**Palmitoyltransferase (PF3D7_1322500), Plasmodium falciparum**

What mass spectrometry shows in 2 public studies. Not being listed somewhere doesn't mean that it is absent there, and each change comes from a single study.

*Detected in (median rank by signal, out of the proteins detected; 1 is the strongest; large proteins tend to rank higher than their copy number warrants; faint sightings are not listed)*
gametocytes  no. 1900 of 4300 (1 study)
cultured cells  no. 1900 of 4200 (1 study)

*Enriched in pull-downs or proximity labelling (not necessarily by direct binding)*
rapalog-induced miniTurbo recruitment to PfVAP vs no rapalog [streptavidin pull-downs from Plasmodium falciparum 3D7 blood-stage parasites expressing 2xFKBP-PfVAP and FRB-miniTurbo]: 3x (n=3)